Cavia porcellus PRDX1 (Thioredoxin domain-containing protein)

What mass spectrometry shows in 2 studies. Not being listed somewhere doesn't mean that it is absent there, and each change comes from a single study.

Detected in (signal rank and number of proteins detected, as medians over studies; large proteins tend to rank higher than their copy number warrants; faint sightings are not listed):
* retina | #210 of 6600 (1 study)
* cochlea | #99 of 1300 (1 study)
* choroid | #240 of 6700 (1 study)
* sclera | #250 of 6100 (1 study)